Bos taurus Oxysterol-binding protein (OSBPL1A)

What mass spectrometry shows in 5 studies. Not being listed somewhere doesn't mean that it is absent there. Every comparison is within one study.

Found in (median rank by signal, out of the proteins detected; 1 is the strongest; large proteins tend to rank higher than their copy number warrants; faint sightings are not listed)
4-6 cell embryo [rank 490 of 1600 (1 study)]
submandibular gland [rank 700 of 3100 (1 study)]
embryo [rank 600 of 1700 (1 study)]
8-12 cell embryo [rank 670 of 1600 (1 study)]
kidney [rank 1600 of 5200 (1 study)]
testis [rank 3000 of 4400 (1 study)]

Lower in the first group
blastocyst vs 8-12 cell stage, in pools of 4 in vivo-developed embryos from Holstein donor cows: 5× (n=4)